# Small ribosomal subunit protein mS31 (Mrps31) in Mus musculus

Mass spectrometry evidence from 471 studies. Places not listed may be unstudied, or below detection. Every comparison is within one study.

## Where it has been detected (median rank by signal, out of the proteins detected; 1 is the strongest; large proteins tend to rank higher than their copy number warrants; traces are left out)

  γδT17 cells | #380 of 6100 (1 study)
  colon epithelium (Mus musculus with Citrobacter rodentium) | #480 of 6300 (1 study)
  KP-1 cells | #530 of 3600 (1 study)
  NSC-34 cells | #730 of 6300 (1 study)
  IMG microglial cells | #1000 of 7700 (2 studies, 920 to 1100)
  cardiomyocytes | #860 of 5500 (3 studies, 790 to 1600)
  B16-F10 cells | #1000 of 7400 (1 study)
  KPK cells | #720 of 3700 (1 study)
  N9 microglia | #940 of 6300 (1 study)
  hepatocytes | #920 of 5300 (4 studies, 870 to 1600)
  fetal liver HSPCs | #830 of 3800 (1 study)
  muscle-tendon junction | #870 of 3400 (1 study)
  kidney tubules | #1200 of 6100 (2 studies, 1100 to 1200)
  ML-1 cells | #1300 of 7000 (1 study)
  heart left ventricle | #1100 of 4600 (4 studies, 1100 to 1200)
  colon epithelial cells | #1200 of 4700 (5 studies, 880 to 2400)
  diaphragm | #1300 of 6100 (1 study)
  intestine | #1500 of 7600 (3 studies, 1100 to 1700)
  Hoxb8 progenitor cells | #1200 of 4800 (1 study)
  Neuro-2a cells | #1500 of 6900 (3 studies, 1200 to 2500)
  brown adipose tissue | #1200 of 4500 (10 studies, middle half 1100 to 1700)
  primary myoblasts | #1300 of 5000 (2 studies, 1300 to 1400)
  lymph node T cells | #1600 of 7000 (1 study)
  hepatoma cells | #1800 of 8600 (1 study)
  Pfa1 cells | #1300 of 4100 (1 study)
  LM3 cells | #1600 of 5800 (1 study)
  Y1 cells | #1200 of 3400 (1 study)
  intestinal organoids | #1400 of 4600 (3 studies, 1200 to 2900)
  small intestine epithelium | #1500 of 4900 (1 study)
  skeletal muscle | #1400 of 3800 (7 studies, 900 to 3200)
  hematopoietic progenitor cells | #1800 of 6600 (1 study)
  right ventricle | #1600 of 4800 (4 studies, 1300 to 2500)
  pancreatic cancer cells | #1900 of 7100 (1 study)
  cortical astrocytes | #1900 of 6500 (1 study)
  blood progenitor cells | #2100 of 8300 (1 study)
  heart | #1500 of 3900 (29 studies, middle half 1100 to 1800)
  soleus muscle | #1600 of 4800 (5 studies, 1300 to 3000)
  spinal cord stem cell cultures | #1700 of 4900 (1 study)
  intestinal epithelial cells | #2100 of 7300 (1 study)
  left ventricle | #1700 of 4800 (5 studies, 1200 to 2500)
  primary neurons | #2400 of 9200 (1 study)
  back skin | #1500 of 3600 (1 study)
  renal proximal tubule cells | #1100 of 2000 (1 study)
  MH22a cells | #2000 of 6300 (1 study)
  cultured hippocampal neurons | #1700 of 4400 (1 study)
  pluripotent stem cells | #2200 of 7000 (1 study)
  osteoclasts | #1500 of 3400 (1 study)
  cortical neurons (Mus musculus with West Nile virus) | #1800 of 4800 (1 study)
  brain endothelial cells | #2000 of 5800 (2 studies, 1700 to 2400)
  primary hepatocytes | #1900 of 4900 (2 studies, 970 to 2800)
  kidney medullary cells | #1800 of 4200 (1 study)
  muscle stem cells | #2300 of 6900 (1 study)
  embryonic stem cells | #1900 of 5000 (25 studies, middle half 1800 to 2400)
  liver | #2000 of 5100 (76 studies, middle half 1700 to 2600)
  fibroblasts | #2200 of 6400 (2 studies, 2100 to 2400)
  kidney | #2100 of 5800 (20 studies, middle half 1800 to 2700)
  spermatogonia | #2200 of 5900 (2 studies)
  lung adenocarcinoma cells | #2100 of 5500 (1 study)
  gastric epithelial cells | #1900 of 4400 (1 study)
  heart infarct border zone | #1600 of 2900 (1 study)
  B cells | #2400 of 7000 (2 studies, 2000 to 2900)
  granulosa cells | #1700 of 3200 (1 study)
  colon | #2500 of 7500 (5 studies, 1400 to 3000)
  skeletal muscle fibers | #1300 of 1800 (1 study)
  cortical neurons | #2200 of 5500 (5 studies, 1800 to 2400)
  spinal cord neural stem cells | #2200 of 5400 (1 study)
  tendon | #1800 of 3600 (1 study)
  embryo head | #2600 of 7400 (1 study)
  left atrium | #2200 of 5300 (2 studies, 1500 to 2900)
  adipose tissue | #2500 of 6500 (1 study)
  cecum | #2000 of 4200 (1 study)
  B16 cells | #2300 of 5600 (1 study)
  somites | #2700 of 7500 (1 study)
  CD8+ T cells | #2600 of 6700 (11 studies, middle half 1800 to 3400)
  J774A.1 cells | #2500 of 5900 (1 study)
  retinal progenitor cells | #2200 of 4700 (1 study)
  right atrium | #2400 of 5500 (2 studies, 1800 to 3000)
  anterior presomitic mesoderm | #2800 of 7500 (1 study)
  femur | #2500 of 6200 (1 study)
  CD4+ T cells | #2700 of 7100 (5 studies, 2500 to 3600)
  iKras PDAC cells | #2300 of 5100 (1 study)
  spermatocytes | #2700 of 7000 (1 study)
  embryonic fibroblasts | #2600 of 6400 (18 studies, middle half 2400 to 3200)
  BV-2 cells | #2600 of 6200 (3 studies, 950 to 2800)
  Th2 cells | #2800 of 7200 (2 studies, 2300 to 3200)
  proximal colon | #2500 of 5900 (1 study)
  distal colon | #2500 of 6000 (1 study)
  reprogrammed hepatocytes | #2000 of 3800 (1 study)
  small cell lung cancer cells | #2500 of 5700 (1 study)
  prefrontal cortex | #2600 of 6300 (2 studies, 2600 to 2700)
  large intestine | #2800 of 7300 (1 study)
  RAW264.7 cells | #2300 of 4900 (5 studies, 760 to 2900)
  MEF cells | #2400 of 5100 (1 study)
  CGR8 cells | #2600 of 6000 (1 study)
  dorsal root ganglion | #3000 of 7900 (3 studies, 2700 to 3600)
  immortalized bone marrow-derived macrophages | #2300 of 4800 (4 studies, 2100 to 3000)
  small intestine | #2600 of 6000 (2 studies, 1900 to 3400)
  Purkinje cells | #1700 of 2600 (1 study)
  forearm bone | #2700 of 6400 (1 study)
  hippocampal neurons | #2900 of 7300 (2 studies, 1900 to 3900)
  ileum | #2700 of 6100 (1 study)
  round spermatids | #2900 of 7000 (1 study)
  macrophages | #2600 of 5500 (2 studies, 1800 to 3300)
  NIH-3T3 cells | #2500 of 5300 (6 studies, 2100 to 2600)
  naive CD4+ T cells | #2100 of 3800 (1 study)
  immortalized macrophages | #2500 of 4900 (1 study)
  blastocyst | #2400 of 4400 (3 studies, 2200 to 3100)
  neural stem cells | #2200 of 4000 (3 studies, 1800 to 3600)
  Ba/F3 cells | #2600 of 5300 (2 studies, 2400 to 2800)
  Pfa1 embryonic fibroblasts | #1900 of 2800 (1 study)
  gastruloids | #2600 of 5000 (1 study)
  pelvis | #2800 of 6100 (1 study)
  spleen | #3200 of 7800 (8 studies, middle half 2900 to 3900)
  bone marrow pro/pre-B cells | #2300 of 4200 (1 study)
  podocytes | #3100 of 7400 (1 study)
  gonadal adipose tissue | #2900 of 6400 (1 study)
  head | #2800 of 5800 (1 study)
  AML cells | #2800 of 5600 (1 study)
  Hoxb8-derived neutrophils | #2300 of 3900 (1 study)
  mixed forebrain culture | #2100 of 3300 (1 study)
  neuroblastoma tumor | #3400 of 8200 (2 studies)
  mIMCD-3 cells | #2700 of 5100 (2 studies, 2300 to 3000)
  glomerulus | #2700 of 5100 (4 studies, 1900 to 4100)
  muscle | #2200 of 3500 (2 studies, 2100 to 2400)
  cytotoxic T cells | #3100 of 6600 (5 studies, 2300 to 3900)
  MutuDC cells | #3100 of 6400 (1 study)
  cerebral cortex | #3100 of 6700 (8 studies, middle half 2400 to 3500)
  CLU177 cells | #2500 of 4100 (1 study)
  thalamus | #3600 of 8800 (1 study)
  Paneth cells | #2600 of 4600 (1 study)
  posterior presomitic mesoderm | #3300 of 7400 (1 study)
  BMA3.1A7 cells | #2900 of 5500 (1 study)
  submandibular gland | #2400 of 3900 (1 study)
  LLC cells | #2900 of 5500 (1 study)
  Th17 cells | #3100 of 6000 (1 study)
  subcutaneous adipose tissue | #3100 of 6200 (2 studies, 2200 to 4000)
  bEnd.3 cells | #2900 of 5600 (1 study)
  preCFU-E bone marrow progenitors | #2600 of 4400 (1 study)
  T cells | #3300 of 6800 (2 studies, 2900 to 3700)
  forebrain | #3500 of 7600 (1 study)
  pancreatic cancer organoids | #2900 of 5100 (1 study)
  Hepa 1-6 cells | #3100 of 6100 (2 studies, 2400 to 3900)
  striatum | #3300 of 6700 (4 studies, 2600 to 3900)
  lung fibroblasts | #3400 of 7100 (1 study)
  pancreatic islets | #3700 of 8400 (3 studies, 3000 to 4200)
  C2C12 cells | #3400 of 7200 (1 study)
  activated splenocytes | #2900 of 5000 (1 study)
  AML12 cells | #2600 of 4100 (3 studies, 1500 to 3400)
  GT1-7 cells | #2600 of 4200 (1 study)
  sublingual gland | #2500 of 3900 (1 study)
  visceral adipose tissue | #3300 of 6300 (2 studies, 2400 to 4100)
  Paneth cells (Mus musculus with Salmonella enterica) | #2800 of 4600 (1 study)
  ovary | #3400 of 6900 (2 studies, 2900 to 4000)
  E0771 cells | #3200 of 6000 (1 study)
  hippocampus | #3400 of 6500 (15 studies, middle half 3200 to 4100)
  cardiac outflow tract | #3300 of 6200 (1 study)
  calvarial osteoblasts | #2900 of 4800 (1 study)
  embryo | #3100 of 5400 (2 studies, 3000 to 3200)
  intestinal crypts | #2700 of 4100 (1 study)
  liver-recruited macrophages | #2900 of 4600 (1 study)
  cancer-associated fibroblasts | #3200 of 5500 (1 study)
  MII oocytes | #3100 of 5200 (2 studies, 2700 to 3500)
  paw skin | #3600 of 6900 (2 studies, 3500 to 3700)
  brain | #3500 of 6700 (20 studies, middle half 3100 to 4100)
  naive CD8+ T cells | #3000 of 4700 (2 studies, 2500 to 3500)
  spleen B cells | #3300 of 5900 (2 studies, 3000 to 3700)
  subcutaneous white adipose tissue | #3700 of 7100 (2 studies, 3100 to 4300)
  quadriceps muscle | #3000 of 4700 (2 studies, 2700 to 3300)
  activated B cells | #3900 of 7800 (2 studies, 2900 to 4900)
  stomach | #3900 of 7700 (3 studies, 3800 to 4000)
  epididymal white adipose tissue | #3100 of 4800 (3 studies, 2500 to 3900)
  retina | #3500 of 6100 (5 studies, 1700 to 5000)
  bone marrow-derived macrophages | #3800 of 7000 (4 studies, 3000 to 4300)
  tenocytes | #3600 of 6200 (1 study)
  neural retina | #3300 of 5300 (1 study)
  activated CD4+ T cells | #3000 of 4400 (1 study)
  thoracic aorta | #4100 of 7900 (1 study)
  forebrain excitatory neurons | #3200 of 4700 (1 study)
  spinal cord macrophages | #4300 of 8400 (1 study)
  lung | #4200 of 7500 (6 studies, 2100 to 6500)
  hypothalamus | #4000 of 6700 (2 studies, 3700 to 4300)
  preosteoclasts | #3700 of 5600 (1 study)
  bone marrow inflammatory monocytes | #4100 of 6700 (1 study)
  kidney glomerulus | #4700 of 8800 (1 study)
  cerebellum | #4100 of 6400 (2 studies, 3900 to 4300)
  thymus | #4600 of 8000 (1 study)
  pancreas | #4500 of 7400 (2 studies, 4200 to 4800)
  cultured microglia | #4400 of 7000 (1 study)
  gonadal white adipocytes | #4600 of 7600 (1 study)
  liver sinusoidal endothelial cells | #4300 of 6500 (1 study)
  mast cells | #4400 of 6600 (1 study)
  microglia | #4700 of 7400 (3 studies, 3400 to 6200)
  glomeruli | #5400 of 9700 (1 study)
  testis | #5100 of 8600 (3 studies, 850 to 5200)
  sciatic nerve | #4800 of 7100 (2 studies)

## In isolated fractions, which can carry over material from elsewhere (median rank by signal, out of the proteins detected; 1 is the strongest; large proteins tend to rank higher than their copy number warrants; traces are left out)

  macrophages, ribosomes | #260 of 1400 (1 study)
  heart, mitochondria | #330 of 1500 (4 studies, 160 to 480)
  brown adipose tissue, mitochondria | #480 of 2900 (2 studies, 400 to 550)
  neocortex, 80S ribosomes | #440 of 2200 (1 study)
  embryonic stem cells, nucleus | #800 of 6700 (1 study)
  heart left ventricle, soluble fraction | #730 of 5500 (1 study)
  hippocampus, autophagic vesicles | #500 of 1800 (1 study)
  kidney, nuclear extract | #1100 of 7200 (1 study)
  brown adipocytes, mitochondria | #720 of 3200 (1 study)
  liver, mitochondria | #590 of 2000 (1 study)
  primary hepatocytes, insoluble fraction | #640 of 2200 (1 study)
  heart, membranes | #1200 of 4900 (1 study)
  hippocampus, synaptosomes | #1400 of 5300 (2 studies, 600 to 2200)
  liver, nuclear extract | #1600 of 6500 (1 study)
  bone marrow, membranes | #2000 of 8500 (1 study)
  cerebral cortex, synaptosomes | #2200 of 8100 (1 study)

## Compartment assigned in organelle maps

  mitochondrion | cortical neurons, primary neurons, liver, E14TG2a cells, RAW264.7 cells

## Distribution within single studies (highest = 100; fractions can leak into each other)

  left ventricle 100, right ventricle 87, left atrium 59, right atrium 48
  blastocyst 100, morula 55, 8-cell embryo 43, MII oocytes 36, down to late 1-cell embryo 30
  skeletal muscle 100, muscle-tendon junction 99, tendon 31
  BV-2 cells 100, cultured microglia 21, microglia 14
  heart 100, kidney 75, liver 70, small intestine 68, down to lung 12
  dorsal root ganglion 100, dorsal spinal cord 91, paw skin 71, sciatic nerve 17
  fractions of 4T1 cells: motile vesicles 100, blebbisomes 75, 2800 g pellet 12, small extracellular vesicles 6, down to large extracellular vesicles 5

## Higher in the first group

  LPS + IL-4 stimulation vs naive [primary B cells from mouse lymph nodes, activated in culture]: 4.2× (n=3)
  activated vs naive [primary B cells from mouse lymph nodes]: 1.6× (n=3)
  anti-IgM + IL-4 (40 h) vs naive [B cells purified from lymph nodes of adult C57BL/6 mice]: 1.6× (n=3)
  blastocyst vs full-grown oocyte [blastocysts from C57BL/6J female x PWK/PhJ male mice, cultured in vitro from 8-cell embryos vs full-grown oocytes of C57BL/6J female mice]: quantified only in Blastocyst (n=2)
  CD3/CD28 activation for 48 h vs non-stimulated, empty vector [primary CD4+ T cells from mice transduced with an empty vector]: 1.6× (n=4)
  CD3/CD28 stimulation for 48 h vs not stimulated, Foxk1 knockout [CD8+ T cells from wild-type mice]: 1.9× (n=4)
  lysolecithin lesion at 7 dpi vs no injection [corpus callosum of mice]: 1.6× (n=4)
  CYLD-deficient vs wild-type, day 3 of reprogramming [mouse embryonic fibroblasts and early iPSC colonies during reprogramming with Yamanaka factors]: 1.7× (n=3)
  CYLD-deficient vs wild-type, day 4 of reprogramming [mouse embryonic fibroblasts and early iPSC colonies during reprogramming with Yamanaka factors]: 1.6× (n=3)
  COX10 knockout vs wild type [gastrocnemius muscle of adult male mice]: 2.7× (n=3)
  cardiac-specific Cox10 knockout vs wild type [heart of young mice]: 1.4× (n=5)
  Mterf4 knockout vs control [Percoll-purified mitochondria from hearts of mice]: 3.5× (n=4)
  Lrpprc knockout vs control [Percoll-purified mitochondria from hearts of mice]: 3.1× (n=3)
  Lrpprc knockout vs control at 7 weeks of age [Percoll-purified mitochondria from hearts of mice]: 1.7× (n=4)
  cardiomyocyte Rhot1/2 knockout vs control, at 4 weeks of age [left ventricular heart tissue of mice with cardiomyocyte-selective Rhot1/2 deletion or controls]: 1.5× (n=6)
  wild-type Citrobacter rodentium infection vs uninfected [intestinal epithelial cells isolated from the colon of mice]: 1.3× (n=2)
  4 weeks vs 1 week of age [kidney of C57BL/6J mice]: 1.5× (n=10)
  liver-specific Lonp1 knockout vs wild type [liver of mice]: 3.3× (n=3)
  IgE and IL-4 vs untreated [cultured primary mouse mast cells]: 1.6× (n=4)
  cold (5 °C) vs thermoneutral (30 °C), 3 weeks [subcutaneous white adipose tissue of male C57BL/6J mice]: 3.4× (n=5)
  young plasma sEV injection vs PBS injection [testis of 21-month-old male C57BL/6J mice]: 1.6× (n=4)

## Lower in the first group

  Lactobacillus reuteri lysate vs untreated, day 8 of differentiation [3T3-L1 adipocytes differentiated in culture]: 2.7× (n=4)
  Myc knockout vs control [splenic follicular B cells from mice, sorted and activated in culture with anti-IgM and IL-4 for 24 h]: 1.6× (n=3)
  Usp30 knockout vs wild type, IL-2 maintained [in vitro activated cytotoxic T lymphocytes from mouse, maintained in IL-2]: 5.2× (n=4)
  Usp30 knockout vs wild type, both restimulated with anti-CD3 for 4.5 h [in vitro activated cytotoxic T lymphocytes from mouse, maintained in IL-2]: 4× (n=4)
  Usp30 knockout vs wild type, both restimulated with anti-CD3 for 4.5 h plus cycloheximide [in vitro activated cytotoxic T lymphocytes from mouse, maintained in IL-2]: 7.3× (n=4)
  1.5 mM IMT (48 h) vs untreated control [mouse embryonic fibroblasts]: 2.8× (n=4)
  Ssbp1 knockout vs control [ultrapure mitochondria isolated from hearts of 17-week-old mice]: 1.7× (n=5)
  Polrmt knockout vs control [Percoll-purified mitochondria from hearts of mice]: 5.6× (n=9)
  Tfam knockout vs control [Percoll-purified mitochondria from hearts of mice]: 12× (n=2)
  Twnk knockout vs control [Percoll-purified mitochondria from hearts of mice]: 2.8× (n=3)
  day 4 neutrophils vs day 0 progenitors, control cells [neutrophils differentiated from mouse Hoxb8 cells for 4 days vs mouse Hoxb8 cell-derived progenitors, before differentiation]: 2.5× (n=3)
  Pam3CSK4 (100 ng/mL, 6 h) vs untreated [immortalized bone-marrow-derived macrophages from mice]: 2.6× (n=3)
  Pam3CSK4 priming then transfected lipid IVa vs untreated [immortalized bone-marrow-derived macrophages from mice]: 5.4× (n=3)
  Fbxl4 knockout vs wild type [liver of 1-year-old mice]: 1.5× (n=3)
  IMT vs vehicle, both on a chow diet [liver tissue of adult male C57BL/6N mice on a chow diet]: 2.3× (n=3)
  IMT vs vehicle, both on a high-fat diet [liver tissue of adult male C57BL/6N mice on a high-fat diet]: 2.5× (n=3)
  IMT vs vehicle, both on a chow diet [ultrapure mitochondria isolated from liver of adult male C57BL/6N mice on a chow diet]: 3.1× (n=3)
  IMT vs vehicle, both on a high-fat diet [ultrapure mitochondria isolated from liver of adult male C57BL/6N mice on a high-fat diet]: 3.1× (n=3)
  old (24 months) vs young (3 months) [whole lung of C57BL/6 mice]: quantified only in young (n=4)
  postnatal day 10 vs day 5 [oocytes isolated from mouse ovaries]: 1.5× (n=6)
  CAG-TFAM overexpression vs control [skeletal muscle of C57BL/6N mice]: 3.8× (n=4)

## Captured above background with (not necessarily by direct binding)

  anti-EZH2 pull-down vs IgG control [immunoprecipitates from the cytoplasmic fraction of mouse B16 melanoma cells]: quantified only in EZH2 IP (n=3)
  Twinkle-APEX2 vs empty vector [APEX2 proximity-labelling streptavidin pull-downs from mouse C2C12 myoblasts]: quantified only in Twinkle-APEX2 (n=3)
  FUS pull-down vs control pull-down [affinity pull-downs from cultured mouse cells]: 3.2× (n=4)
  Mta3-FLAG pull-down vs untagged control pull-down [anti-FLAG pull-downs from nuclear extracts of mouse E14 embryonic stem cells]: 2× (n=3, technical repeats)
  EU-labelled vs no-EU control, 6 h of NANOG degradation [EU-RNA click-chemistry pull-downs from mouse embryonic stem cells]: quantified only in EU 6 h (n=3)
  BIN1 isoform 1-TurboID vs cytosolic TurboID proximity labeling [streptavidin pull-downs of TurboID-biotinylated proteins from hippocampus-cortex of adult C57BL/6J mice expressing TurboID in neurons after 5 days of biotin in drinking water]: 2.7× (n=9)
  BIN1 isoform 1-TurboID vs cytosolic TurboID proximity labeling [streptavidin pull-downs of TurboID-biotinylated proteins from mouse N2a neuroblastoma cells stably expressing TurboID, labelled with 50 µM biotin for 30 min]: 24× (n=3)
  TurboID-TTP pull-down vs TurboID alone, both after LPS for 4 h [streptavidin pull-downs of biotinylated proteins from mouse RAW264.7 macrophage cells expressing TurboID]: 6× (n=3)
  TurboID-TTP pull-down vs TurboID alone, both after epoxomicin for 4 h [streptavidin pull-downs of biotinylated proteins from mouse RAW264.7 macrophage cells expressing TurboID]: 2× (n=3)

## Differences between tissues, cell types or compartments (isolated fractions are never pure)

  MoVes vs small EVs [extracellular vesicles from mouse 4T1 breast cancer cells]: 18× higher (n=3)
  MoVes vs large EVs [extracellular vesicles from mouse 4T1 breast cancer cells]: 18× higher (n=3)
  kidney vs brain [Mus musculus]: 1.7× higher (n=2)
  kidney vs liver, ZT4 [Mus musculus nuclear extract]: 1.6× higher (n=3)
  kidney vs liver, ZT7 [Mus musculus nuclear extract]: 1.6× higher (n=3)
  left atrium vs left ventricle [heart tissue of mice]: 1.6× lower (n=3)
  liver vs brain [Mus musculus]: 1.5× higher (n=2)
  liver vs brain [Mus musculus]: 1.6× higher (n=2)
  lung vs liver, ZT7 [Mus musculus nuclear extract]: 3.6× lower (n=3)
  lung vs liver, ZT10 [Mus musculus nuclear extract]: 4.8× lower (n=3)
  nucleus vs cytosol [mouse neural stem cells]: 1.6× higher (n=4)
  sorted mast cells vs total peritoneal exudate cells [Mus musculus]: 8× lower (n=6)
  right atrium vs right ventricle [heart tissue of mice]: 1.8× lower (n=3)
  tendon vs central muscle [soleus muscle of mice, dissected into parts]: 3.5× lower (n=4)
  tendon vs muscle-tendon junction [soleus muscle of mice, dissected into parts]: 2.8× lower (n=4)
  thymus vs spleen [Mus musculus]: quantified only in spleen (n=3)